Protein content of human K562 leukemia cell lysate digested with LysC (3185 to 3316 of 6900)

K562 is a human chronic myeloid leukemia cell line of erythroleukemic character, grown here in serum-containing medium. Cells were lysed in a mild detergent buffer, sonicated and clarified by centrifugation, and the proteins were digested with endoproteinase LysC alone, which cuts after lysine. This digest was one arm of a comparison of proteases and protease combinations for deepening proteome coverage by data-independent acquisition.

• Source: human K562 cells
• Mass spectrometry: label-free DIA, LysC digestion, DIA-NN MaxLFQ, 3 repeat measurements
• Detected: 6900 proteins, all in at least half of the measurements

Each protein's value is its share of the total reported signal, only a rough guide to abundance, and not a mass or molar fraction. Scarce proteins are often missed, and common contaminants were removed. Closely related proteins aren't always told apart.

{"Rank": 3185, "Gene": "FNBP4", "Description": "Formin-binding protein 4", "Abundance (ppm)": 21, "Detected in": "3/3"}
{"Rank": 3186, "Gene": "TPRKB", "Description": "EKC/KEOPS complex subunit TPRKB", "Abundance (ppm)": 21, "Detected in": "3/3"}
{"Rank": 3187, "Gene": "GGA1", "Description": "ADP-ribosylation factor-binding protein GGA1", "Abundance (ppm)": 21, "Detected in": "3/3"}
{"Rank": 3188, "Gene": "GRAP2", "Description": "GRB2-related adapter protein 2", "Abundance (ppm)": 21, "Detected in": "3/3"}
{"Rank": 3189, "Gene": "RTN4IP1", "Description": "NAD(P)H oxidoreductase RTN4IP1, mitochondrial", "Abundance (ppm)": 21, "Detected in": "3/3"}
{"Rank": 3190, "Gene": "ARPP19", "Description": "cAMP-regulated phosphoprotein 19", "Abundance (ppm)": 21, "Detected in": "3/3"}
{"Rank": 3191, "Gene": "PTP4A2", "Description": "Protein tyrosine phosphatase type IVA 2", "Abundance (ppm)": 21, "Detected in": "3/3"}
{"Rank": 3192, "Gene": "MKRN2", "Description": "E3 ubiquitin-protein ligase makorin-2", "Abundance (ppm)": 21, "Detected in": "3/3"}
{"Rank": 3193, "Gene": "NARF", "Description": "Nuclear prelamin A recognition factor", "Abundance (ppm)": 21, "Detected in": "3/3"}
{"Rank": 3194, "Gene": "TFB2M", "Description": "Dimethyladenosine transferase 2, mitochondrial", "Abundance (ppm)": 21, "Detected in": "3/3"}
{"Rank": 3195, "Gene": "POLR3D", "Description": "DNA-directed RNA polymerase III subunit RPC4", "Abundance (ppm)": 21, "Detected in": "3/3"}
{"Rank": 3196, "Gene": "USP8", "Description": "Ubiquitin carboxyl-terminal hydrolase 8", "Abundance (ppm)": 21, "Detected in": "3/3"}
{"Rank": 3197, "Gene": "IQGAP2", "Description": "Ras GTPase-activating-like protein IQGAP2", "Abundance (ppm)": 20, "Detected in": "3/3"}
{"Rank": 3198, "Gene": "SEC23IP", "Description": "SEC23-interacting protein", "Abundance (ppm)": 20, "Detected in": "3/3"}
{"Rank": 3199, "Gene": "VPS39", "Description": "Vam6/Vps39-like protein", "Abundance (ppm)": 20, "Detected in": "3/3"}
{"Rank": 3200, "Gene": "PREB", "Description": "Guanine nucleotide-exchange factor SEC12", "Abundance (ppm)": 20, "Detected in": "3/3"}
{"Rank": 3201, "Gene": "PHF21A", "Description": "PHD finger protein 21A", "Abundance (ppm)": 20, "Detected in": "3/3"}
{"Rank": 3202, "Gene": "GPATCH4", "Description": "G patch domain-containing protein 4", "Abundance (ppm)": 20, "Detected in": "3/3"}
{"Rank": 3203, "Gene": "CHD2", "Description": "Chromodomain-helicase-DNA-binding protein 2", "Abundance (ppm)": 20, "Detected in": "3/3"}
{"Rank": 3204, "Gene": "TBC1D15", "Description": "TBC1 domain family member 15", "Abundance (ppm)": 20, "Detected in": "3/3"}
{"Rank": 3205, "Gene": "EZH2", "Description": "Histone-lysine N-methyltransferase EZH2", "Abundance (ppm)": 20, "Detected in": "3/3"}
{"Rank": 3206, "Gene": "BPNT2", "Description": "Golgi-resident adenosine 3',5'-bisphosphate 3'-phosphatase", "Abundance (ppm)": 20, "Detected in": "3/3"}
{"Rank": 3207, "Gene": "KIFBP", "Description": "KIF-binding protein", "Abundance (ppm)": 20, "Detected in": "3/3"}
{"Rank": 3208, "Gene": "SLC31A1", "Description": "High affinity copper uptake protein 1", "Abundance (ppm)": 20, "Detected in": "3/3"}
{"Rank": 3209, "Gene": "CCNT1", "Description": "Cyclin-T1", "Abundance (ppm)": 20, "Detected in": "3/3"}
{"Rank": 3210, "Gene": "ZNF592", "Description": "Zinc finger protein 592", "Abundance (ppm)": 20, "Detected in": "3/3"}
{"Rank": 3211, "Gene": "PHF3", "Description": "PHD finger protein 3", "Abundance (ppm)": 20, "Detected in": "3/3"}
{"Rank": 3212, "Gene": "TBK1", "Description": "Serine/threonine-protein kinase TBK1", "Abundance (ppm)": 20, "Detected in": "3/3"}
{"Rank": 3213, "Gene": "MTOR", "Description": "Serine/threonine-protein kinase mTOR", "Abundance (ppm)": 20, "Detected in": "3/3"}
{"Rank": 3214, "Gene": "OGT", "Description": "UDP-N-acetylglucosamine--peptide N-acetylglucosaminyltransferase 110 kDa subunit", "Abundance (ppm)": 20, "Detected in": "3/3"}
{"Rank": 3215, "Gene": "TIMELESS", "Description": "Protein timeless homolog", "Abundance (ppm)": 20, "Detected in": "3/3"}
{"Rank": 3216, "Gene": "HMG20A", "Description": "High mobility group protein 20A", "Abundance (ppm)": 20, "Detected in": "3/3"}
{"Rank": 3217, "Gene": "CDK12", "Description": "Cyclin-dependent kinase 12", "Abundance (ppm)": 20, "Detected in": "3/3"}
{"Rank": 3218, "Gene": "MEAK7", "Description": "MTOR-associated protein MEAK7", "Abundance (ppm)": 20, "Detected in": "3/3"}
{"Rank": 3219, "Gene": "MDN1", "Description": "Midasin", "Abundance (ppm)": 20, "Detected in": "3/3"}
{"Rank": 3220, "Gene": "TEAD3", "Description": "Transcriptional enhancer factor TEF-5", "Abundance (ppm)": 20, "Detected in": "3/3"}
{"Rank": 3221, "Gene": "HAGH", "Description": "Hydroxyacylglutathione hydrolase, mitochondrial", "Abundance (ppm)": 20, "Detected in": "3/3"}
{"Rank": 3222, "Gene": "CTU2", "Description": "Cytoplasmic tRNA 2-thiolation protein 2", "Abundance (ppm)": 20, "Detected in": "3/3"}
{"Rank": 3223, "Gene": "MUL1", "Description": "Mitochondrial ubiquitin ligase activator of NFKB 1", "Abundance (ppm)": 20, "Detected in": "3/3"}
{"Rank": 3224, "Gene": "ATAD1", "Description": "Outer mitochondrial transmembrane helix translocase", "Abundance (ppm)": 20, "Detected in": "3/3"}
{"Rank": 3225, "Gene": "INTS10", "Description": "Integrator complex subunit 10", "Abundance (ppm)": 20, "Detected in": "3/3"}
{"Rank": 3226, "Gene": "WDR91", "Description": "WD repeat-containing protein 91", "Abundance (ppm)": 20, "Detected in": "3/3"}
{"Rank": 3227, "Gene": "FXR2", "Description": "RNA-binding protein FXR2", "Abundance (ppm)": 20, "Detected in": "3/3"}
{"Rank": 3228, "Gene": "ENDOG", "Description": "Endonuclease G, mitochondrial", "Abundance (ppm)": 20, "Detected in": "3/3"}
{"Rank": 3229, "Gene": "RMDN3", "Description": "Regulator of microtubule dynamics protein 3", "Abundance (ppm)": 20, "Detected in": "3/3"}
{"Rank": 3230, "Gene": "STOM", "Description": "Stomatin", "Abundance (ppm)": 20, "Detected in": "3/3"}
{"Rank": 3231, "Gene": "CNOT4", "Description": "CCR4-NOT transcription complex subunit 4", "Abundance (ppm)": 20, "Detected in": "3/3"}
{"Rank": 3232, "Gene": "DIAPH3", "Description": "Protein diaphanous homolog 3", "Abundance (ppm)": 20, "Detected in": "3/3"}
{"Rank": 3233, "Gene": "AURKA", "Description": "Aurora kinase A", "Abundance (ppm)": 20, "Detected in": "3/3"}
{"Rank": 3234, "Gene": "CENPE", "Description": "Centromere-associated protein E", "Abundance (ppm)": 20, "Detected in": "3/3"}
{"Rank": 3235, "Gene": "IMP4", "Description": "U3 small nucleolar ribonucleoprotein protein IMP4", "Abundance (ppm)": 20, "Detected in": "3/3"}
{"Rank": 3236, "Gene": "TAF8", "Description": "Transcription initiation factor TFIID subunit 8", "Abundance (ppm)": 20, "Detected in": "3/3"}
{"Rank": 3237, "Gene": "RABL3", "Description": "Rab-like protein 3", "Abundance (ppm)": 20, "Detected in": "3/3"}
{"Rank": 3238, "Gene": "MAD2L1", "Description": "Mitotic spindle assembly checkpoint protein MAD2A", "Abundance (ppm)": 20, "Detected in": "3/3"}
{"Rank": 3239, "Gene": "SUGP2", "Description": "SURP and G-patch domain-containing protein 2", "Abundance (ppm)": 20, "Detected in": "3/3"}
{"Rank": 3240, "Gene": "OGFOD1", "Description": "Prolyl 3-hydroxylase OGFOD1", "Abundance (ppm)": 20, "Detected in": "3/3"}
{"Rank": 3241, "Gene": "PIK3C3", "Description": "Phosphatidylinositol 3-kinase catalytic subunit type 3", "Abundance (ppm)": 20, "Detected in": "3/3"}
{"Rank": 3242, "Gene": "CLCC1", "Description": "Chloride channel CLIC-like protein 1", "Abundance (ppm)": 20, "Detected in": "3/3"}
{"Rank": 3243, "Gene": "GYG1", "Description": "Glycogenin-1", "Abundance (ppm)": 20, "Detected in": "3/3"}
{"Rank": 3244, "Gene": "CHMP2B", "Description": "Charged multivesicular body protein 2b", "Abundance (ppm)": 20, "Detected in": "3/3"}
{"Rank": 3245, "Gene": "NCOR2", "Description": "Nuclear receptor corepressor 2", "Abundance (ppm)": 20, "Detected in": "3/3"}
{"Rank": 3246, "Gene": "TARBP2", "Description": "RISC-loading complex subunit TARBP2", "Abundance (ppm)": 20, "Detected in": "3/3"}
{"Rank": 3247, "Gene": "SEPHS2", "Description": "Selenide, water dikinase 2", "Abundance (ppm)": 20, "Detected in": "3/3"}
{"Rank": 3248, "Gene": "KIF15", "Description": "Kinesin-like protein KIF15", "Abundance (ppm)": 20, "Detected in": "3/3"}
{"Rank": 3249, "Gene": "MIER1", "Description": "Mesoderm induction early response protein 1", "Abundance (ppm)": 20, "Detected in": "3/3"}
{"Rank": 3250, "Gene": "RAD51", "Description": "DNA repair protein RAD51 homolog 1", "Abundance (ppm)": 20, "Detected in": "3/3"}
{"Rank": 3251, "Gene": "DGUOK", "Description": "Deoxyguanosine kinase, mitochondrial", "Abundance (ppm)": 20, "Detected in": "3/3"}
{"Rank": 3252, "Gene": "PNKP", "Description": "Bifunctional polynucleotide phosphatase/kinase", "Abundance (ppm)": 19, "Detected in": "3/3"}
{"Rank": 3253, "Gene": "CDK7", "Description": "Cyclin-dependent kinase 7", "Abundance (ppm)": 19, "Detected in": "3/3"}
{"Rank": 3254, "Gene": "DAXX", "Description": "Death domain-associated protein 6", "Abundance (ppm)": 19, "Detected in": "3/3"}
{"Rank": 3255, "Gene": "IRF2BP2", "Description": "Interferon regulatory factor 2-binding protein 2", "Abundance (ppm)": 19, "Detected in": "3/3"}
{"Rank": 3256, "Gene": "SSX2", "Description": "Protein SSX2", "Abundance (ppm)": 19, "Detected in": "3/3"}
{"Rank": 3257, "Gene": "LSG1", "Description": "Large subunit GTPase 1 homolog", "Abundance (ppm)": 19, "Detected in": "3/3"}
{"Rank": 3258, "Gene": "STX6", "Description": "Syntaxin-6", "Abundance (ppm)": 19, "Detected in": "3/3"}
{"Rank": 3259, "Gene": "HDHD5", "Description": "Haloacid dehalogenase-like hydrolase domain-containing 5", "Abundance (ppm)": 19, "Detected in": "3/3"}
{"Rank": 3260, "Gene": "CBR4", "Description": "3-oxoacyl-[acyl-carrier-protein] reductase", "Abundance (ppm)": 19, "Detected in": "3/3"}
{"Rank": 3261, "Gene": "NAT14", "Description": "Probable N-acetyltransferase 14", "Abundance (ppm)": 19, "Detected in": "3/3"}
{"Rank": 3262, "Gene": "DNAJC6", "Description": "Auxilin", "Abundance (ppm)": 19, "Detected in": "3/3"}
{"Rank": 3263, "Gene": "TAF7", "Description": "Transcription initiation factor TFIID subunit 7", "Abundance (ppm)": 19, "Detected in": "3/3"}
{"Rank": 3264, "Gene": "ABCB10", "Description": "ATP-binding cassette sub-family B member 10, mitochondrial", "Abundance (ppm)": 19, "Detected in": "3/3"}
{"Rank": 3265, "Gene": "BMI1", "Description": "Polycomb complex protein BMI-1", "Abundance (ppm)": 19, "Detected in": "3/3"}
{"Rank": 3266, "Gene": "MTR", "Description": "Methionine synthase", "Abundance (ppm)": 19, "Detected in": "3/3"}
{"Rank": 3267, "Gene": "EML2", "Description": "Echinoderm microtubule-associated protein-like 2", "Abundance (ppm)": 19, "Detected in": "3/3"}
{"Rank": 3268, "Gene": "THAP11", "Description": "THAP domain-containing protein 11", "Abundance (ppm)": 19, "Detected in": "3/3"}
{"Rank": 3269, "Gene": "MRM3", "Description": "rRNA methyltransferase 3, mitochondrial", "Abundance (ppm)": 19, "Detected in": "3/3"}
{"Rank": 3270, "Gene": "CCNK", "Description": "Cyclin-K", "Abundance (ppm)": 19, "Detected in": "3/3"}
{"Rank": 3271, "Gene": "ASPH", "Description": "Aspartyl/asparaginyl beta-hydroxylase", "Abundance (ppm)": 19, "Detected in": "3/3"}
{"Rank": 3272, "Gene": "UNC5B", "Description": "Netrin receptor UNC5B", "Abundance (ppm)": 19, "Detected in": "3/3"}
{"Rank": 3273, "Gene": "USP47", "Description": "Ubiquitin carboxyl-terminal hydrolase 47", "Abundance (ppm)": 19, "Detected in": "3/3"}
{"Rank": 3274, "Gene": "DHRS7", "Description": "Dehydrogenase/reductase SDR family member 7", "Abundance (ppm)": 19, "Detected in": "3/3"}
{"Rank": 3275, "Gene": "NPC1", "Description": "NPC intracellular cholesterol transporter 1", "Abundance (ppm)": 19, "Detected in": "3/3"}
{"Rank": 3276, "Gene": "PSME4", "Description": "Proteasome activator complex subunit 4", "Abundance (ppm)": 19, "Detected in": "3/3"}
{"Rank": 3277, "Gene": "POLD1", "Description": "DNA polymerase delta catalytic subunit", "Abundance (ppm)": 19, "Detected in": "3/3"}
{"Rank": 3278, "Gene": "ICAM2", "Description": "Intercellular adhesion molecule 2", "Abundance (ppm)": 19, "Detected in": "3/3"}
{"Rank": 3279, "Gene": "DHRS4", "Description": "Dehydrogenase/reductase SDR family member 4", "Abundance (ppm)": 19, "Detected in": "3/3"}
{"Rank": 3280, "Gene": "ANKFY1", "Description": "Rabankyrin-5", "Abundance (ppm)": 19, "Detected in": "3/3"}
{"Rank": 3281, "Gene": "CHP1", "Description": "Calcineurin B homologous protein 1", "Abundance (ppm)": 19, "Detected in": "3/3"}
{"Rank": 3282, "Gene": "TBC1D9B", "Description": "TBC1 domain family member 9B", "Abundance (ppm)": 19, "Detected in": "3/3"}
{"Rank": 3283, "Gene": "THUMPD2", "Description": "U6 snRNA (guanine-N(2))-methyltransferase THUMPD2", "Abundance (ppm)": 19, "Detected in": "3/3"}
{"Rank": 3284, "Gene": "UBE2S", "Description": "Ubiquitin-conjugating enzyme E2 S", "Abundance (ppm)": 19, "Detected in": "3/3"}
{"Rank": 3285, "Gene": "SUCO", "Description": "SUN domain-containing ossification factor", "Abundance (ppm)": 19, "Detected in": "3/3"}
{"Rank": 3286, "Gene": "NRBF2", "Description": "Nuclear receptor-binding factor 2", "Abundance (ppm)": 19, "Detected in": "3/3"}
{"Rank": 3287, "Gene": "CCDC137", "Description": "Coiled-coil domain-containing protein 137", "Abundance (ppm)": 19, "Detected in": "3/3"}
{"Rank": 3288, "Gene": "ARIH2", "Description": "E3 ubiquitin-protein ligase ARIH2", "Abundance (ppm)": 19, "Detected in": "3/3"}
{"Rank": 3289, "Gene": "TTC19", "Description": "Tetratricopeptide repeat protein 19, mitochondrial", "Abundance (ppm)": 19, "Detected in": "3/3"}
{"Rank": 3290, "Gene": "REPS1", "Description": "RalBP1-associated Eps domain-containing protein 1", "Abundance (ppm)": 19, "Detected in": "3/3"}
{"Rank": 3291, "Gene": "SMYD5", "Description": "Protein-lysine N-trimethyltransferase SMYD5", "Abundance (ppm)": 19, "Detected in": "3/3"}
{"Rank": 3292, "Gene": "LENG8", "Description": "Leukocyte receptor cluster member 8", "Abundance (ppm)": 19, "Detected in": "3/3"}
{"Rank": 3293, "Gene": "DEF6", "Description": "Differentially expressed in FDCP 6 homolog", "Abundance (ppm)": 19, "Detected in": "3/3"}
{"Rank": 3294, "Gene": "TMPPE", "Description": "Transmembrane protein with metallophosphoesterase domain", "Abundance (ppm)": 19, "Detected in": "3/3"}
{"Rank": 3295, "Gene": "WDR70", "Description": "WD repeat-containing protein 70", "Abundance (ppm)": 19, "Detected in": "3/3"}
{"Rank": 3296, "Gene": "ARHGAP6", "Description": "Rho GTPase-activating protein 6", "Abundance (ppm)": 19, "Detected in": "3/3"}
{"Rank": 3297, "Gene": "GNA13", "Description": "Guanine nucleotide-binding protein subunit alpha-13", "Abundance (ppm)": 19, "Detected in": "3/3"}
{"Rank": 3298, "Gene": "TIMM29", "Description": "Mitochondrial import inner membrane translocase subunit Tim29", "Abundance (ppm)": 19, "Detected in": "3/3"}
{"Rank": 3299, "Gene": "DCAF16", "Description": "DDB1- and CUL4-associated factor 16", "Abundance (ppm)": 19, "Detected in": "3/3"}
{"Rank": 3300, "Gene": "HACL1", "Description": "2-hydroxyacyl-CoA lyase 1", "Abundance (ppm)": 19, "Detected in": "3/3"}
{"Rank": 3301, "Gene": "CCNB2", "Description": "G2/mitotic-specific cyclin-B2", "Abundance (ppm)": 19, "Detected in": "3/3"}
{"Rank": 3302, "Gene": "PFDN5", "Description": "Prefoldin subunit 5", "Abundance (ppm)": 19, "Detected in": "3/3"}
{"Rank": 3303, "Gene": "APMAP", "Description": "Adipocyte plasma membrane-associated protein", "Abundance (ppm)": 19, "Detected in": "3/3"}
{"Rank": 3304, "Gene": "ANKRD27", "Description": "Ankyrin repeat domain-containing protein 27", "Abundance (ppm)": 19, "Detected in": "3/3"}
{"Rank": 3305, "Gene": "EI24", "Description": "Etoposide-induced protein 2.4 homolog", "Abundance (ppm)": 19, "Detected in": "3/3"}
{"Rank": 3306, "Gene": "EXOC7", "Description": "Exocyst complex component 7", "Abundance (ppm)": 19, "Detected in": "3/3"}
{"Rank": 3307, "Gene": "POLR3F", "Description": "DNA-directed RNA polymerase III subunit RPC6", "Abundance (ppm)": 19, "Detected in": "3/3"}
{"Rank": 3308, "Gene": "RIOK3", "Description": "Serine/threonine-protein kinase RIO3", "Abundance (ppm)": 19, "Detected in": "3/3"}
{"Rank": 3309, "Gene": "HSF1", "Description": "Heat shock factor protein 1", "Abundance (ppm)": 19, "Detected in": "3/3"}
{"Rank": 3310, "Gene": "PURB", "Description": "Transcriptional regulator protein Pur-beta", "Abundance (ppm)": 19, "Detected in": "3/3"}
{"Rank": 3311, "Gene": "METTL1", "Description": "tRNA (guanine-N(7)-)-methyltransferase", "Abundance (ppm)": 19, "Detected in": "3/3"}
{"Rank": 3312, "Gene": "BUD23", "Description": "18S rRNA (guanine-N(7))-methyltransferase", "Abundance (ppm)": 19, "Detected in": "3/3"}
{"Rank": 3313, "Gene": "VPS25", "Description": "Vacuolar protein-sorting-associated protein 25", "Abundance (ppm)": 19, "Detected in": "3/3"}
{"Rank": 3314, "Gene": "RBMX2", "Description": "RNA-binding motif protein, X-linked 2", "Abundance (ppm)": 19, "Detected in": "3/3"}
{"Rank": 3315, "Gene": "SP110", "Description": "Sp110 nuclear body protein", "Abundance (ppm)": 19, "Detected in": "2/3"}
{"Rank": 3316, "Gene": "KMT2D", "Description": "Histone-lysine N-methyltransferase 2D", "Abundance (ppm)": 19, "Detected in": "3/3"}